# SH3GLB1 – Endophilin-B1 in Bos taurus

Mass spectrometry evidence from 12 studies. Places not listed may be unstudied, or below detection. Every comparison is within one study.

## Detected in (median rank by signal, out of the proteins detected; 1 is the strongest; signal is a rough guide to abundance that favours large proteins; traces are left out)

- granulosa cells | #380 of 4100 (1 study)
- myoblasts | #1200 of 4800 (1 study)
- embryo | #820 of 1700 (1 study)
- sperm | #930 of 2100 (2 studies, 880 to 970)
- 4-6 cell embryo | #840 of 1600 (1 study)
- kidney | #1500 of 5200 (1 study)
- 8-12 cell embryo | #1000 of 1600 (1 study)
- anterior pituitary | #1700 of 3800 (1 study)
- submandibular gland | #1600 of 3100 (1 study)
- testis | #2000 of 4400 (1 study)
- MDBK cells | #1800 of 3100 (1 study)
- MDBK cells (Bos taurus with Caprine alphaherpesvirus 1) | #1800 of 3100 (1 study)

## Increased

- heat inactivation after EV depletion vs no heat inactivation — small extracellular vesicles isolated by ultracentrifugation from foetal bovine serum — 2.1-fold (n=3)